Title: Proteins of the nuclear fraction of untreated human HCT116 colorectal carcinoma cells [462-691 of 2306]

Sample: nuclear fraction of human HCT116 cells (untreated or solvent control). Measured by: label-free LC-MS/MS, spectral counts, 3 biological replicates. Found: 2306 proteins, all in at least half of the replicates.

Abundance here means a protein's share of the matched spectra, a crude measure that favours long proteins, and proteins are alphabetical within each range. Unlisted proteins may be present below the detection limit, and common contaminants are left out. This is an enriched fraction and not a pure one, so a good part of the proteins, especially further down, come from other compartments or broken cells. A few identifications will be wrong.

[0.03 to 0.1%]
Palmitoyl-protein thioesterase ABHD10, mitochondrial (ABHD10): usual location: mitochondrion; Beta-actin-like protein 2 (ACTBL2): usual location: cytoplasm and cytoskeleton; Actin-related protein 3 (ACTR3): usual location: cytoplasm and cytoskeleton; Mitochondrial inner membrane m-AAA protease component AFG3L2 (AFG3L2): usual location: mitochondrion; Protein ELYS (AHCTF1): usual location: cytoplasm and nucleus; Fructose-bisphosphate aldolase A (ALDOA): usual location: cytoplasm and myofibril; Anillin (ANLN): usual location: nucleus and cytoplasm; Annexin A5 (ANXA5); AP-2 complex subunit mu (AP2M1): usual location: cell membrane and membrane; Apoptosis inhibitor 5 (API5): usual location: nucleus and cytoplasm; AT-rich interactive domain-containing protein 1A (ARID1A): usual location: nucleus; Aspartyl/asparaginyl beta-hydroxylase (ASPH): usual location: endoplasmic reticulum and sarcoplasmic reticulum membrane; ATP synthase F(1) complex subunit alpha, mitochondrial (ATP5F1A): usual location: mitochondrion and cell membrane; Bromodomain adjacent to zinc finger domain protein 1A (BAZ1A): usual location: nucleus; BRCA2 and CDKN1A-interacting protein (BCCIP): usual location: nucleus and cytoplasm; Ribosome biogenesis protein BMS1 homolog (BMS1): usual location: nucleus and nucleolus; Caldesmon (CALD1): usual location: cytoplasm and cytoskeleton; Adenylyl cyclase-associated protein 1 (CAP1): usual location: cell membrane.
F-actin-capping protein subunit alpha-1 (CAPZA1): usual location: cytoplasm and cytoskeleton; F-actin-capping protein subunit beta (CAPZB): usual location: cytoplasm and cytoskeleton; Chromobox protein homolog 3 (CBX3): usual location: nucleus; PAT complex subunit CCDC47 (CCDC47): usual location: endoplasmic reticulum and rough endoplasmic reticulum membrane; Cyclin-T1 (CCNT1): usual location: nucleus; Cyclin-dependent kinase 11B (CDK11B): usual location: cytoplasm and nucleus; Creatine kinase B-type (CKB): usual location: cytoplasm and cytosol; Chloride intracellular channel protein 1 (CLIC1): usual location: nucleus and cytoplasm; Coatomer subunit beta (COPB1): usual location: cytoplasm and Golgi; Coronin-1B (CORO1B): usual location: cytoplasm and cytoskeleton; Cleavage and polyadenylation specificity factor subunit 4 (CPSF4): usual location: nucleus; Cleavage and polyadenylation specificity factor subunit 6 (CPSF6): usual location: nucleus and nucleoplasm; Catenin alpha-1 (CTNNA1): usual location: cytoplasm and cytoskeleton; Src substrate cortactin (CTTN): usual location: cytoplasm and cytoskeleton; Pre-mRNA-splicing factor CWC22 homolog (CWC22): usual location: nucleus; Spliceosome-associated protein CWC27 homolog (CWC27): usual location: nucleus; Aspartate--tRNA ligase, cytoplasmic (DARS1): usual location: cytoplasm and cytosol; Dolichyl-diphosphooligosaccharide--protein glycosyltransferase 48 kDa subunit (DDOST): usual location: endoplasmic reticulum.
Probable ATP-dependent RNA helicase DDX41 (DDX41): usual location: nucleus and cytoplasm; Probable ATP-dependent RNA helicase DDX49 (DDX49): usual location: nucleus and nucleolus; Probable ATP-dependent RNA helicase DHX37 (DHX37): usual location: nucleus and nucleolus; Death-inducer obliterator 1 (DIDO1): usual location: cytoplasm and nucleus; H/ACA ribonucleoprotein complex subunit DKC1 (DKC1): usual location: nucleus and nucleolus; DnaJ homolog subfamily A member 3, mitochondrial (DNAJA3): usual location: mitochondrion and cytoplasm; Destrin (DSTN); Probable rRNA-processing protein EBP2 (EBNA1BP2): usual location: nucleus and nucleolus; Elongation factor 1-alpha 2 (EEF1A2): usual location: endoplasmic reticulum; Elongation factor 1-beta (EEF1B2); Eukaryotic translation initiation factor 2A (EIF2A); Interferon-induced, double-stranded RNA-activated protein kinase (EIF2AK2): usual location: cytoplasm and nucleus; Eukaryotic translation initiation factor 3 subunit G (EIF3G): usual location: cytoplasm and nucleus; Eukaryotic translation initiation factor 3 subunit I (EIF3I): usual location: cytoplasm; Eukaryotic translation initiation factor 3 subunit K (EIF3K): usual location: nucleus and cytoplasm; Eukaryotic translation initiation factor 4H (EIF4H): usual location: cytoplasm and perinuclear region; Exosome complex component RRP40 (EXOSC3): usual location: cytoplasm and nucleus; Exosome complex component RRP45 (EXOSC9): usual location: cytoplasm and nucleus.
Constitutive coactivator of PPAR-gamma-like protein 1 (FAM120A): usual location: cytoplasm and cell membrane; Protein FAM98B (FAM98B): usual location: nucleus and cytoplasm; Fanconi anemia group I protein (FANCI): usual location: nucleus and cytoplasm; Phenylalanine--tRNA ligase alpha subunit (FARSA): usual location: cytoplasm; Flap endonuclease 1 (FEN1): usual location: nucleus and nucleolus; Pre-mRNA 3'-end-processing factor FIP1 (FIP1L1): usual location: nucleus; Peptidyl-prolyl cis-trans isomerase FKBP4 (FKBP4): usual location: cytoplasm and cytosol; Ras GTPase-activating protein-binding protein 2 (G3BP2): usual location: cytoplasm and stress granule; Rab GDP dissociation inhibitor beta (GDI2): usual location: cytoplasm and membrane; Gem-associated protein 4 (GEMIN4): usual location: cytoplasm and nucleus; Cytokine-like nuclear factor N-PAC (GLYR1): usual location: nucleus and chromosome; GMP synthase [glutamine-hydrolyzing] (GMPS): usual location: cytoplasm and cytosol; G-patch domain and KOW motifs-containing protein (GPKOW): usual location: nucleus; General transcription factor IIF subunit 1 (GTF2F1): usual location: nucleus; General transcription factor 3C polypeptide 2 (GTF3C2): usual location: nucleus; General transcription factor 3C polypeptide 5 (GTF3C5): usual location: nucleus; Histone H4 (H4C1): usual location: nucleus and chromosome; Histone deacetylase 2 (HDAC2): usual location: nucleus and cytoplasm.
Lymphoid-specific helicase (HELLS): usual location: nucleus; Huntingtin-interacting protein 1-related protein (HIP1R): usual location: cytoplasm and perinuclear region; Heterogeneous nuclear ribonucleoprotein A0 (HNRNPA0): usual location: nucleus; Heterogeneous nuclear ribonucleoprotein A/B (HNRNPAB): usual location: nucleus and cytoplasm; Heterogeneous nuclear ribonucleoproteins C1/C2 (HNRNPC): usual location: nucleus; Heterogeneous nuclear ribonucleoprotein D0 (HNRNPD): usual location: nucleus and cytoplasm; Heterogeneous nuclear ribonucleoprotein L-like (HNRNPLL); Heterogeneous nuclear ribonucleoprotein U-like protein 1 (HNRNPUL1): usual location: nucleus; 3-hydroxyacyl-CoA dehydrogenase type-2 (HSD17B10): usual location: mitochondrion; Stress-70 protein, mitochondrial (HSPA9): usual location: mitochondrion and nucleus; Integrator complex subunit 10 (INTS10): usual location: nucleus; Integrator complex subunit 5 (INTS5): usual location: nucleus and cytoplasm; Integrator complex subunit 6 (INTS6): usual location: nucleus and chromosome; Integrator complex subunit 9 (INTS9): usual location: nucleus and cytoplasm; Importin-5 (IPO5): usual location: cytoplasm and nucleus; Importin-7 (IPO7): usual location: cytoplasm and nucleus; Junction plakoglobin (JUP): usual location: cell junction and adherens junction; Histone acetyltransferase KAT7 (KAT7): usual location: nucleus and chromosome.
KH domain-containing, RNA-binding, signal transduction-associated protein 1 (KHDRBS1): usual location: nucleus and cytoplasm; Far upstream element-binding protein 2 (KHSRP): usual location: nucleus and cytoplasm; Chromosome-associated kinesin KIF4A (KIF4A): usual location: nucleus and cytoplasm; Importin subunit alpha-4 (KPNA3): usual location: cytoplasm and nucleus; Importin subunit alpha-7 (KPNA6); Lethal(3)malignant brain tumor-like protein 3 (L3MBTL3): usual location: nucleus; La-related protein 7 (LARP7): usual location: nucleus and nucleoplasm; Leucine--tRNA ligase, cytoplasmic (LARS1): usual location: cytoplasm; L-lactate dehydrogenase B chain (LDHB): usual location: cytoplasm and mitochondrion; RNA polymerase-associated protein LEO1 (LEO1): usual location: nucleus; Galectin-1 (LGALS1): usual location: secreted and extracellular space; Putative RNA-binding protein Luc7-like 2 (LUC7L2): usual location: nucleus and nucleoplasm; Luc7-like protein 3 (LUC7L3): usual location: nucleus; Leucine zipper protein 1 (LUZP1): usual location: cytoplasm and cytoskeleton; Mitotic spindle assembly checkpoint protein MAD1 (MAD1L1): usual location: nucleus and chromosome; Malate dehydrogenase, mitochondrial (MDH2): usual location: mitochondrion; Mediator of RNA polymerase II transcription subunit 1 (MED1): usual location: nucleus; Mediator of RNA polymerase II transcription subunit 12 (MED12): usual location: nucleus.
Mediator of RNA polymerase II transcription subunit 14 (MED14): usual location: nucleus; Mitochondrial carrier homolog 2 (MTCH2): usual location: mitochondrion; Monofunctional C1-tetrahydrofolate synthase, mitochondrial (MTHFD1L): usual location: mitochondrion; Myosin-10 (MYH10): usual location: cell projection and lamellipodium; Myosin regulatory light chain 12B (MYL12B); N-alpha-acetyltransferase 15, NatA auxiliary subunit (NAA15): usual location: cytoplasm and nucleus; MKI67 FHA domain-interacting nucleolar phosphoprotein (NIFK): usual location: nucleus and nucleolus; Nucleolar MIF4G domain-containing protein 1 (NOM1): usual location: nucleus and nucleolus; Nucleolar protein 14 (NOP14): usual location: nucleus and nucleolus; Cleavage and polyadenylation specificity factor subunit 5 (NUDT21): usual location: nucleus and cytoplasm; Nucleoporin p58/p45 (NUP58): usual location: nucleus and nuclear pore complex; Nuclear pore complex protein Nup88 (NUP88): usual location: nucleus and nuclear pore complex; UDP-N-acetylglucosamine--peptide N-acetylglucosaminyltransferase 110 kDa subunit (OGT): usual location: nucleus and cytoplasm; Protein disulfide-isomerase (P4HB): usual location: endoplasmic reticulum and melanosome; Proliferating cell nuclear antigen (PCNA): usual location: nucleus; Protein disulfide-isomerase A4 (PDIA4): usual location: endoplasmic reticulum and melanosome; ATP-dependent 6-phosphofructokinase, platelet type (PFKP): usual location: cytoplasm; Profilin-1 (PFN1): usual location: cytoplasm and cytoskeleton.
Polyhomeotic-like protein 2 (PHC2): usual location: nucleus; Plakophilin-3 (PKP3): usual location: nucleus and cell junction; Procollagen-lysine,2-oxoglutarate 5-dioxygenase 1 (PLOD1): usual location: rough endoplasmic reticulum membrane; Polyribonucleotide nucleotidyltransferase 1, mitochondrial (PNPT1): usual location: cytoplasm and mitochondrion; Polymerase delta-interacting protein 3 (POLDIP3): usual location: nucleus and cytoplasm; Peptidyl-prolyl cis-trans isomerase B (PPIB): usual location: virion and endoplasmic reticulum; Serine/threonine-protein phosphatase 1 regulatory subunit 10 (PPP1R10): usual location: nucleus and chromosome; Peroxiredoxin-1 (PRDX1): usual location: cytoplasm and melanosome; Peroxiredoxin-6 (PRDX6): usual location: cytoplasm and lysosome; PC4 and SFRS1-interacting protein (PSIP1): usual location: nucleus; Proteasome subunit alpha type-1 (PSMA1): usual location: cytoplasm and nucleus; Proteasome subunit alpha type-2 (PSMA2): usual location: cytoplasm and nucleus; Proteasome subunit alpha type-3 (PSMA3): usual location: cytoplasm and nucleus; Proteasome subunit alpha type-4 (PSMA4): usual location: cytoplasm and nucleus; Proteasome subunit alpha type-5 (PSMA5): usual location: cytoplasm and nucleus; Proteasome subunit alpha type-6 (PSMA6): usual location: cytoplasm and nucleus; Proteasome subunit beta type-2 (PSMB2): usual location: cytoplasm and nucleus; Proteasome subunit beta type-5 (PSMB5): usual location: cytoplasm and nucleus.
26S proteasome non-ATPase regulatory subunit 4 (PSMD4); 26S proteasome non-ATPase regulatory subunit 7 (PSMD7); 26S proteasome non-ATPase regulatory subunit 8 (PSMD8); Proteasome activator complex subunit 1 (PSME1); Proteasome activator complex subunit 2 (PSME2); Double-strand-break repair protein rad21 homolog (RAD21): usual location: nucleus and chromosome; Arginine--tRNA ligase, cytoplasmic (RARS1): usual location: cytoplasm and cytosol; Histone-binding protein RBBP7 (RBBP7): usual location: nucleus; RNA-binding protein 26 (RBM26); RNA-binding protein 34 (RBM34): usual location: nucleus and nucleolus; Replication factor C subunit 2 (RFC2): usual location: nucleus; Replication factor C subunit 3 (RFC3): usual location: nucleus; Replication factor C subunit 4 (RFC4): usual location: nucleus; E3 ubiquitin-protein ligase RING2 (RNF2): usual location: nucleus and cytoplasm; E3 ubiquitin-protein ligase BRE1A (RNF20): usual location: nucleus; Replication protein A 70 kDa DNA-binding subunit (RPA1): usual location: nucleus and pml body; Large ribosomal subunit protein uL1 (RPL10A): usual location: cytoplasm; Large ribosomal subunit protein uL11 (RPL12): usual location: cytoplasm.
Large ribosomal subunit protein uL13 (RPL13A): usual location: cytoplasm; Large ribosomal subunit protein eL14 (RPL14): usual location: cytoplasm; Large ribosomal subunit protein uL23 (RPL23A): usual location: cytoplasm and nucleus; Large ribosomal subunit protein eL27 (RPL27): usual location: cytoplasm and cytosol; Large ribosomal subunit protein eL30 (RPL30): usual location: cytoplasm; Large ribosomal subunit protein eL6 (RPL6): usual location: cytoplasm and cytosol; Large ribosomal subunit protein uL2 (RPL8): usual location: cytoplasm; Ribonuclease P protein subunit p30 (RPP30): usual location: nucleus and nucleolus; Small ribosomal subunit protein uS17 (RPS11): usual location: cytoplasm and nucleus; Small ribosomal subunit protein uS15 (RPS13): usual location: cytoplasm and nucleus; Small ribosomal subunit protein uS8 (RPS15A): usual location: cytoplasm and nucleus; Small ribosomal subunit protein uS9 (RPS16): usual location: cytoplasm and nucleus; Small ribosomal subunit protein eS21 (RPS21): usual location: cytoplasm and cytosol; Ubiquitin-ribosomal protein eS31 fusion protein (RPS27A): usual location: cytoplasm and nucleus; Small ribosomal subunit protein uS7 (RPS5): usual location: cytoplasm and nucleus; Small ribosomal subunit protein eS7 (RPS7): usual location: cytoplasm and cytoskeleton; Small ribosomal subunit protein uS4 (RPS9): usual location: cytoplasm and nucleus; Ribosomal RNA processing protein 1 homolog A (RRP1): usual location: nucleus and nucleolus.
Ribosomal RNA-processing protein 7 homolog A (RRP7A): usual location: nucleus and nucleolus; RNA transcription, translation and transport factor protein (RTRAF): usual location: nucleus and cytoplasm; SR-related and CTD-associated factor 4 (SCAF4): usual location: nucleus; Nucleoporin SEH1 (SEH1L): usual location: chromosome and centromere; Septin-10 (SEPTIN10): usual location: cytoplasm and cytoskeleton; Splicing factor 1 (SF1): usual location: nucleus; Splicing factor 3A subunit 2 (SF3A2): usual location: nucleus; Splicing factor 3B subunit 4 (SF3B4): usual location: nucleus; Serine hydroxymethyltransferase, mitochondrial (SHMT2): usual location: mitochondrion and cytoplasm; Superkiller complex protein 8 (SKIC8): usual location: nucleus and cytoplasm; Solute carrier family 25 member 3 (SLC25A3): usual location: mitochondrion; SAFB-like transcription modulator (SLTM): usual location: nucleus; SWI/SNF-related matrix-associated actin-dependent regulator of chromatin subfamily B member 1 (SMARCB1): usual location: nucleus; SWI/SNF complex subunit SMARCC2 (SMARCC2): usual location: nucleus; SWI/SNF-related matrix-associated actin-dependent regulator of chromatin subfamily D member 2 (SMARCD2): usual location: nucleus; SWI/SNF-related matrix-associated actin-dependent regulator of chromatin subfamily E member 1 (SMARCE1): usual location: nucleus; U1 small nuclear ribonucleoprotein A (SNRPA): usual location: nucleus; NHP2-like protein 1 (SNU13): usual location: nucleus and nucleolus.
SNW domain-containing protein 1 (SNW1): usual location: nucleus; SPATS2-like protein (SPATS2L): usual location: cytoplasm and nucleus; S1 RNA-binding domain-containing protein 1 (SRBD1); Signal recognition particle subunit SRP54 (SRP54): usual location: nucleus and cytoplasm; Signal recognition particle subunit SRP68 (SRP68): usual location: cytoplasm and nucleus; Signal recognition particle subunit SRP72 (SRP72): usual location: cytoplasm and endoplasmic reticulum; Signal recognition particle receptor subunit alpha (SRPRA): usual location: endoplasmic reticulum; Serine/arginine-rich splicing factor 11 (SRSF11): usual location: nucleus; Lupus La protein (SSB): usual location: nucleus; Cohesin subunit SA-2 (STAG2): usual location: nucleus and chromosome; Stomatin-like protein 2, mitochondrial (STOML2): usual location: cell membrane and mitochondrion; Serine-threonine kinase receptor-associated protein (STRAP): usual location: cytoplasm and nucleus; Telomeric repeat-binding factor 2 (TERF2): usual location: nucleus and chromosome; THO complex subunit 6 (THOC6): usual location: nucleus; Tropomodulin-3 (TMOD3): usual location: cytoplasm and cytoskeleton; Mitochondrial import receptor subunit TOM22 homolog (TOMM22): usual location: mitochondrion; Heat shock protein 75 kDa, mitochondrial (TRAP1): usual location: mitochondrion; E3 ubiquitin-protein ligase TRIM33 (TRIM33): usual location: nucleus.
tRNA (guanine(27)-N(2))-dimethyltransferase (TRMT1L): usual location: nucleus and nucleolus; Pre-rRNA-processing protein TSR1 homolog (TSR1): usual location: nucleus and nucleolus; Tubulin alpha-4A chain (TUBA4A): usual location: cytoplasm and cytoskeleton; Uveal autoantigen with coiled-coil domains and ankyrin repeats (UACA): usual location: nucleus and cytoplasm; Ubiquitin-like modifier-activating enzyme 1 (UBA1): usual location: cytoplasm and mitochondrion; E3 ubiquitin-protein ligase UHRF1 (UHRF1): usual location: nucleus; Nucleolar pre-ribosomal-associated protein 1 (URB1): usual location: nucleus and nucleolus; Ubiquitin carboxyl-terminal hydrolase 10 (USP10): usual location: cytoplasm and nucleus; Vinculin (VCL): usual location: cell membrane and cell junction; Serine/threonine-protein kinase VRK1 (VRK1): usual location: nucleus and cytoplasm; Wings apart-like protein homolog (WAPL): usual location: nucleus and chromosome; pre-mRNA 3' end processing protein WDR33 (WDR33): usual location: nucleus; Zinc finger C3HC-type protein 1 (ZC3HC1): usual location: nucleus; Zinc finger CCHC domain-containing protein 8 (ZCCHC8): usual location: nucleus and nucleoplasm.